**60S ribosomal protein L35 (LOC100305671), Glycine max**

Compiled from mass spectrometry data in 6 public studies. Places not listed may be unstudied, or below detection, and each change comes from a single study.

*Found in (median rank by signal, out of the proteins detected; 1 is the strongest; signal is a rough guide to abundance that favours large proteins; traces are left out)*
alternative protein food	no. 220 of 4300 (1 study)
root	no. 440 of 5500 (1 study)
radicle	no. 400 of 3100 (1 study)
seed	no. 470 of 3500 (1 study)
leaf	no. 710 of 4500 (2 studies, 630 to 780)